**BRD3 Bromodomain-containing protein 3, Homo sapiens (entries 1 to 275 of 551)**

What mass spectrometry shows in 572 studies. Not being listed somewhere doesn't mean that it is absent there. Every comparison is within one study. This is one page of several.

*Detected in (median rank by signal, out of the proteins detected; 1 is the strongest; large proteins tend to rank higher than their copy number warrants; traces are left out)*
- Flp-In T-REx 293 cells | #950 of 8300 (1 study)
- iPSC-derived neural cells | #1100 of 8300 (1 study)
- neurons | #960 of 5800 (1 study)
- stem cell-derived cerebral organoids | #960 of 5600 (1 study)
- pluripotent stem cell-derived neurons | #850 of 4100 (1 study)
- hESC-derived organoids | #1100 of 7200 (1 study)
- double-positive cells | #1100 of 5800 (1 study)
- RC-K8 cells | #1300 of 7800 (1 study)
- telencephalic organoids | #1200 of 5900 (1 study)
- cortical organoids | #1100 of 4900 (3 studies, 880 to 2600)
- iPSC-derived retinal pigment epithelium | #1400 of 7600 (1 study)
- cerebral organoids | #1400 of 6100 (7 studies, 810 to 2600)
- RD cells (Homo sapiens with Enterovirus A71) | #920 of 2600 (1 study)
- pluripotent stem cells | #1400 of 5600 (1 study)
- iPSC-derived neurons | #1600 of 6900 (5 studies, 920 to 3000)
- iPSC-derived cardioids | #1400 of 4600 (1 study)
- embryonic stem cells | #1700 of 7100 (6 studies, 1200 to 2100)
- cortical plate | #1000 of 2600 (1 study)
- NBL-S cells | #1300 of 3900 (1 study)
- CD34+ hematopoietic stem/progenitor cells | #1800 of 7000 (1 study)
- MOLT-4 cells | #1700 of 6100 (1 study)
- C-28/I2 cells | #1300 of 3800 (1 study)
- SK-N-BE(2) cells (Homo sapiens with Human alphaherpesvirus 3) | #1600 of 5600 (1 study)
- SK-N-BE(2) cells | #1800 of 6600 (2 studies, 1100 to 2400)
- mammary xenograft tumor (Homo sapiens with Mus musculus) | #2000 of 8100 (1 study)
- QBI-293 cells | #1900 of 7000 (1 study)
- CD4+ T cells | #2000 of 7700 (2 studies, 1300 to 2700)
- ventricular zone | #1200 of 2600 (1 study)
- D283 Med cells | #2300 of 9600 (1 study)
- neural progenitor cells | #2000 of 7300 (3 studies, 1100 to 2700)
- Ishikawa cells | #2000 of 6800 (1 study)
- cervical squamous cell carcinoma cells | #1900 of 6300 (1 study)
- Huh7 cells (Homo sapiens with MERS coronavirus) | #2000 of 6900 (1 study)
- Merkel cell carcinoma xenograft tumor (Homo sapiens with Mus musculus) | #2500 of 11000 (1 study)
- naive pluripotent stem cells | #1600 of 4300 (1 study)
- medulloblastoma | #2200 of 7700 (2 studies, 1700 to 2600)
- SiHa cells (Homo sapiens with Human papillomavirus type 16) | #1500 of 3900 (1 study)
- KM12 cells | #2000 of 6700 (1 study)
- T-REx-293 cells | #2100 of 7100 (2 studies, 2000 to 2200)
- induced pluripotent stem cells | #2200 of 7700 (15 studies, middle half 1800 to 2500)
- brain organoids (Homo sapiens with Oropouche virus) | #1800 of 5200 (1 study)
- glioma stem cells | #2100 of 7000 (3 studies, 2100 to 2300)
- SKM-1 cells | #2000 of 6000 (1 study)
- SK-MEL-147 cells | #2300 of 8000 (1 study)
- iPSC-derived cardiac cells | #2100 of 6800 (1 study)
- SH-SY5Y cells | #2300 of 7500 (13 studies, middle half 1800 to 2900)
- pancreatic cancer cells | #2200 of 7000 (2 studies)
- NB1 cells | #2400 of 8300 (2 studies, 1900 to 2900)
- NT2 cells | #2000 of 6100 (2 studies, 870 to 3200)
- AML blasts | #2000 of 5800 (2 studies, 1500 to 2500)
- iPSC-derived podocytes | #1500 of 3400 (1 study)
- HMC3 cells | #2400 of 8100 (2 studies, 1900 to 2900)
- MO3.13 cells | #1100 of 1700 (1 study)
- lentoid bodies | #2500 of 8700 (1 study)
- prostate tumor orthograft (Homo sapiens with Mus musculus) | #1500 of 3100 (1 study)
- SEM cells | #2400 of 8100 (1 study)
- NB4 cells | #2100 of 6000 (1 study)
- iPSC-derived cardiomyocytes | #2100 of 6100 (6 studies, 1400 to 4400)
- iPSC-derived neuronal cells | #2400 of 7600 (1 study)
- BeWo b30 cells | #1800 of 4000 (1 study)
- NALM-6 cells | #2500 of 8100 (1 study)
- LNCaP AI cells | #2300 of 6700 (1 study)
- peripheral blood leukocytes | #1800 of 4100 (1 study)
- OCI-AML5 cells | #2200 of 5900 (1 study)
- OCI-AML2 cells | #2000 of 5200 (2 studies, 1900 to 2100)
- Kasumi-1 cells | #2000 of 5200 (2 studies, 1900 to 2100)
- peripheral blood mononuclear cells | #2200 of 6300 (3 studies, 2200 to 3500)
- SET-2 cells | #2200 of 5900 (1 study)
- KBM-7 cells | #2500 of 7500 (1 study)
- BLM cells | #2500 of 7700 (1 study)
- stem cell-derived islets | #1900 of 4700 (1 study)
- THP-1 cells | #2200 of 5900 (13 studies, middle half 1700 to 2400)
- medulloblastoma tumor | #2600 of 8300 (1 study)
- mobilized peripheral blood CD34+ cells | #2600 of 8300 (1 study)
- T-ALL cells | #2500 of 7500 (1 study)
- HEK293T cells (Homo sapiens with Severe acute respiratory syndrome coronavirus 2) | #2100 of 5200 (1 study)
- NCI-H1975 cells | #2600 of 7900 (1 study)
- ML-2 cells | #2200 of 5800 (1 study)
- A549 cells (Homo sapiens with Simian adenovirus Y25 with Severe acute respiratory syndrome coronavirus 2) | #2300 of 6400 (1 study)
- MKL-1 cells (Homo sapiens with Merkel cell polyomavirus) | #1800 of 3900 (1 study)
- kidney organoids | #1800 of 3800 (2 studies, 1400 to 2300)
- Huh7 cells (Homo sapiens with SARS coronavirus) | #2400 of 6500 (1 study)
- HEK293 Flp-In cells | #2700 of 8400 (1 study)
- OCI-AML3 cells | #2100 of 5200 (2 studies, 1700 to 2600)
- foreskin fibroblasts | #2800 of 9000 (1 study)
- HEK293T cells | #2400 of 6300 (27 studies, middle half 2100 to 3300)
- A549 cells (Homo sapiens with Human adenovirus C serotype 5) | #2200 of 5600 (1 study)
- iPS cells | #1900 of 3800 (4 studies, 1100 to 3900)
- TEX cells | #2500 of 6800 (1 study)
- HEK293 cells | #2400 of 6600 (37 studies, middle half 1900 to 3000)
- HBLAK cells | #1500 of 2400 (1 study)
- skin tumor | #2400 of 6500 (1 study)
- Mast97 cells | #2800 of 8700 (1 study)
- MAST109 cells | #2800 of 8700 (1 study)
- BE(2)-C cells | #2200 of 5400 (2 studies, 1700 to 2700)
- memory T cells | #2300 of 5500 (1 study)
- choroid plexus organoids | #2400 of 6300 (1 study)
- TIG-3 cells | #2500 of 6700 (1 study)
- embryoid bodies | #2600 of 7200 (1 study)
- LPS141 cells | #2500 of 6600 (1 study)
- KG-1a cells | #2400 of 6000 (1 study)
- OVCAR-8 cells | #2500 of 6600 (1 study)
- neural stem cells | #2800 of 8400 (2 studies, 1600 to 4100)
- peripheral blood leukemia cells | #2300 of 5600 (3 studies, 2200 to 2600)
- KG-1 cells | #2400 of 6000 (1 study)
- leukemic stem/progenitor cells | #2800 of 7800 (1 study)
- proximal tubular epithelial cells | #2500 of 6400 (1 study)
- HK-2 cells (Homo sapiens with Severe acute respiratory syndrome coronavirus 2) | #2100 of 4300 (1 study)
- DAOY cells | #2600 of 7000 (1 study)
- NCI-H1568 cells | #2700 of 7200 (1 study)
- KCNR cells | #2900 of 8700 (1 study)
- Hep3B2.1-7 cells | #2600 of 6600 (1 study)
- RPE1 cells | #1800 of 3000 (1 study)
- peripheral blood AML blasts | #2400 of 5500 (1 study)
- HD-MB03 cells | #2100 of 4300 (2 studies, 2000 to 2200)
- Capan-2 cells | #1500 of 2200 (1 study)
- naive T cells | #2400 of 5400 (1 study)
- VCaP cells | #2600 of 6300 (2 studies, 2100 to 3000)
- MEL202 R625G-DEG cells | #2900 of 7900 (1 study)
- A549 cells (Homo sapiens with Influenza A virus) | #3100 of 8800 (2 studies, 2600 to 3600)
- iPSC-derived macrophages | #3100 of 9100 (1 study)
- NLF cells | #2000 of 3600 (1 study)
- HAP1 cells | #2800 of 7100 (10 studies, middle half 2300 to 3200)
- iPSC-derived cardiomyocyte differentiation culture | #2200 of 4400 (1 study)
- midbrain organoids | #2600 of 6300 (1 study)
- EOL-1 cells | #2600 of 5900 (1 study)
- OCI cells | #1700 of 2600 (1 study)
- ARPE-19 cells | #3100 of 8300 (1 study)
- retinal pigment epithelium | #2800 of 7100 (1 study)
- RS4;11 cells | #2600 of 5800 (1 study)
- A549-ACE2 cells | #2600 of 5700 (2 studies, 1700 to 3400)
- PSN1 cells | #3200 of 8900 (1 study)
- HEL92.1.7 cells | #2600 of 5800 (1 study)
- PLB-985 cells | #2600 of 5900 (1 study)
- induced neurons | #3000 of 7600 (3 studies, 2800 to 3100)
- A549 cells | #3000 of 7400 (14 studies, middle half 2900 to 3400)
- HLE-B3 cells | #2300 of 4600 (1 study)
- MDA-MB-231-LM2 cells | #2600 of 5600 (1 study)
- MEG-01 cells | #3000 of 7300 (2 studies, 2700 to 3300)
- HaCaT cells | #3200 of 8400 (3 studies, 2400 to 3600)
- trophectoderm-like cells | #3300 of 8600 (1 study)
- monocytes | #1900 of 3100 (2 studies, 1500 to 2400)
- iPSC-derived midbrain progenitor cells | #2900 of 6700 (1 study)
- RKO cells | #3000 of 7100 (4 studies, 1100 to 4300)
- MV4-11 cells | #2800 of 6300 (6 studies, 2000 to 3900)
- Calu-3 cells (Homo sapiens with Severe acute respiratory syndrome coronavirus 2) | #3100 of 7500 (2 studies, 2800 to 3300)
- RD cells | #3100 of 7700 (2 studies)
- Huh-7 Lunet cells | #1800 of 2700 (1 study)
- 22Rv1 cells | #2800 of 6200 (2 studies, 1500 to 4000)
- gastric cancer cell lines | #3100 of 7500 (1 study)
- AML cells | #2600 of 5400 (2 studies)
- prostate cancer organoids | #3000 of 7100 (1 study)
- acute myeloid leukemia cells | #2400 of 4300 (1 study)
- skin | #2000 of 3000 (1 study)
- SUM159PT cells | #2800 of 6000 (2 studies, 2500 to 3100)
- EA.hy926 cells | #3200 of 7900 (2 studies, 2700 to 3700)
- SNU-423 cells | #2900 of 6600 (1 study)
- iPSC-derived astrocytes (Homo sapiens with JC polyomavirus) | #3100 of 7600 (1 study)
- BxPC-3 cells | #2100 of 3400 (2 studies)
- MM6 cells | #2800 of 5900 (1 study)
- cultured breast cell line | #3000 of 6900 (1 study)
- MOLM-13 cells | #3200 of 7600 (2 studies, 2500 to 3900)
- NCI-H292 cells | #2800 of 6000 (1 study)
- A-498 cells | #3200 of 7400 (1 study)
- intermediate monocytes | #2400 of 4100 (1 study)
- CD4+CCR6+ T cells | #2600 of 5000 (1 study)
- low-grade serous ovarian carcinoma cell lines | #2700 of 5500 (1 study)
- 1321N1 cells | #3900 of 11000 (1 study)
- OCI-Ly1 cells | #3300 of 7900 (1 study)
- K029A cells | #3000 of 6600 (1 study)
- iPSC-derived dopaminergic neurons | #3500 of 8800 (1 study)
- thymus | #2100 of 3100 (1 study)
- A2780 cells | #3200 of 7300 (3 studies, 2000 to 4300)
- frontal lobe | #2000 of 2900 (1 study)
- SK-MEL-28 cells | #3900 of 11000 (1 study)
- HL-60 cells | #2900 of 5700 (3 studies, 1600 to 3200)
- HepG2 cells | #3300 of 7400 (14 studies, middle half 3100 to 3600)
- Huh7 cells | #3300 of 7500 (8 studies, middle half 2600 to 3900)
- Mono-Mac-6 cells | #2900 of 6000 (1 study)
- VL-17A cells | #3000 of 6100 (1 study)
- SIG-M5 cells | #2900 of 5800 (1 study)
- BT-549 cells | #3300 of 7200 (2 studies, 2900 to 3600)
- MIA PaCa-2 cells | #3100 of 6500 (6 studies, 2700 to 4800)
- SK-N-SH cells (Homo sapiens with Severe acute respiratory syndrome coronavirus 2) | #2600 of 4600 (1 study)
- T47D cells | #3000 of 5900 (3 studies, 2800 to 3300)
- PNT1A cells | #2800 of 5300 (1 study)
- DKFZ-BT40 cells | #2900 of 5600 (1 study)
- HPAC cells | #3000 of 6100 (1 study)
- MCF-7 cells | #3200 of 6700 (14 studies, middle half 2800 to 4300)
- JJN-3 cells | #3600 of 8400 (1 study)
- MFM223 and MDA-MB-231 cells | #3200 of 6900 (1 study)
- ME-1 cells | #3000 of 5800 (1 study)
- Flp-In 293 cells | #3400 of 7700 (1 study)
- craniopharyngioma | #2800 of 5300 (1 study)
- HT-1080 cells | #3600 of 8500 (2 studies, 3400 to 3800)
- glioblastoma cells | #3200 of 6800 (4 studies, 1600 to 6200)
- OVCAR-3 cells | #3600 of 8700 (2 studies, 2700 to 4600)
- A549 cells (Homo sapiens with Severe acute respiratory syndrome coronavirus 2) | #3000 of 6000 (2 studies, 2400 to 3700)
- RH36 cells | #2600 of 4300 (1 study)
- prostate cancer cells | #3900 of 9600 (1 study)
- THP-1 cells (Homo sapiens with Semliki Forest virus) | #2800 of 4900 (1 study)
- WaGa cells (Homo sapiens with Merkel cell polyomavirus) | #2600 of 4200 (1 study)
- colorectal tumor | #4000 of 10000 (1 study)
- Caco-2 cells (Homo sapiens with Severe acute respiratory syndrome coronavirus 2) | #2700 of 4700 (2 studies, 2500 to 3000)
- U937 cells | #2900 of 5400 (6 studies, 2500 to 3400)
- breast | #3000 of 5900 (1 study)
- BT-474 cells | #3000 of 5800 (4 studies, 2500 to 3400)
- metastatic pancreatic ductal adenocarcinoma tumor | #3300 of 7000 (1 study)
- PeTa cells | #2400 of 3700 (1 study)
- osteosarcoma cells | #3400 of 7100 (1 study)
- astrocytes (Homo sapiens with Human immunodeficiency virus 1 with Severe acute respiratory syndrome coronavirus 2) | #3000 of 5600 (1 study)
- hTERT RPE-1 cells | #3600 of 7800 (2 studies, 2800 to 4300)
- BT-20 cells | #3700 of 8100 (1 study)
- HFFF-TERT fibroblasts (Homo sapiens with human cytomegalovirus) | #3500 of 7300 (1 study)
- UT-7 cells | #3100 of 5900 (1 study)
- H460 cells | #3300 of 6500 (1 study)
- DKFZ-BT66 cells | #3100 of 5700 (1 study)
- T24 cells | #3600 of 7700 (2 studies, 3500 to 3700)
- U-87 MG cells | #3700 of 7900 (2 studies)
- Huh7 cells (Homo sapiens with Severe acute respiratory syndrome coronavirus 2) | #3600 of 7600 (1 study)
- Caco-2 cells | #2700 of 4400 (2 studies, 2600 to 2900)
- GSC456 glioblastoma stem cells | #3500 of 7000 (1 study)
- KYSE-270 cells | #3800 of 8300 (1 study)
- Panc 10.05 cells | #3100 of 5500 (1 study)
- adrenal gland | #3500 of 6900 (2 studies, 3200 to 3800)
- OECM-1 cells | #3400 of 6700 (1 study)
- T cells | #3000 of 5300 (2 studies, 2700 to 3400)
- A549-ACE2 cells (Homo sapiens with Severe acute respiratory syndrome coronavirus 2) | #3200 of 5700 (3 studies, 1800 to 3900)
- MCF7 and T47D cells | #3600 of 7400 (1 study)
- valve interstitial cells | #3700 of 7600 (1 study)
- iPSC-derived microglia | #3500 of 6700 (2 studies, 3300 to 3600)
- A375 cells | #3600 of 7400 (6 studies, 2100 to 5500)
- endothelial colony forming cells | #3900 of 8300 (1 study)
- ChiPS4 cells | #2600 of 3900 (1 study)
- PL-21 cells | #3200 of 5700 (1 study)
- neutrophils | #3000 of 5000 (1 study)
- AGS cells | #3100 of 5300 (3 studies, 3000 to 3800)
- LS174T cells | #3300 of 6000 (1 study)
- HUVEC | #3900 of 8500 (3 studies, 3700 to 4500)
- LM2 cells | #3700 of 7400 (1 study)
- A431 cells | #3800 of 7900 (1 study)
- N/TERT-1 keratinocytes | #3500 of 6900 (1 study)
- astrocytes (Homo sapiens with Severe acute respiratory syndrome coronavirus 2) | #3200 of 5600 (1 study)
- brain | #3200 of 5500 (2 studies, 2500 to 3800)
- HMy2.C1R cells | #3800 of 7700 (1 study)
- giant cell tumor of bone cells | #3600 of 7000 (1 study)
- U1 cells (Homo sapiens with Human immunodeficiency virus 1) | #3500 of 6400 (1 study)
- NCI-H929 cells | #4000 of 8500 (1 study)
- NT2-D1 cells | #3000 of 4800 (1 study)
- tonsil | #3100 of 5000 (1 study)
- iPSC-derived astrocytes | #3600 of 6800 (3 studies, 2000 to 3800)
- PC-3 cells | #3800 of 7600 (3 studies, 3700 to 5600)
- blood neutrophils | #2900 of 4500 (3 studies, 2900 to 3000)
- vertebra | #3300 of 5700 (1 study)
- iPSC-derived myoblasts | #3300 of 5700 (1 study)
- OV231 cells | #3700 of 7200 (1 study)
- HFFF-TERT fibroblasts (Homo sapiens with Human betaherpesvirus 5) | #3700 of 7000 (2 studies, 3500 to 3800)
- NCI-H2030 cells | #3500 of 6200 (1 study)
- coronary artery smooth muscle cells | #2800 of 4000 (1 study)
- 293T cells | #3800 of 7600 (1 study)
- HT-29 cells | #4000 of 8000 (4 studies, 1100 to 4500)
- umbilical vein endothelial cells | #3300 of 5600 (2 studies, 3100 to 3500)
- colorectal cancer organoids | #3500 of 6300 (2 studies, 3500 to 3600)
- Jurkat cells | #3900 of 7600 (6 studies, 2600 to 4900)
- A375R cells | #3300 of 5600 (1 study)
- lung adenocarcinoma cells | #3800 of 7100 (2 studies, 2900 to 4600)
- 293T cells (Homo sapiens with Severe acute respiratory syndrome coronavirus 2) | #3900 of 7600 (1 study)
- LS1034 cells | #4000 of 7900 (1 study)
- mammary epithelial and breast cancer cell lines | #2900 of 4300 (1 study)
- fibroblasts (Homo sapiens with Human betaherpesvirus 5) | #3700 of 6900 (1 study)
- patient-derived tumoroids | #3700 of 6600 (1 study)
- NCI-H660 cells | #4400 of 9500 (1 study)
- brain endothelial cells | #4200 of 8500 (1 study)
- CD8+ CAR-T cells | #3600 of 6400 (1 study)
- SD-1 cells | #3400 of 5700 (1 study)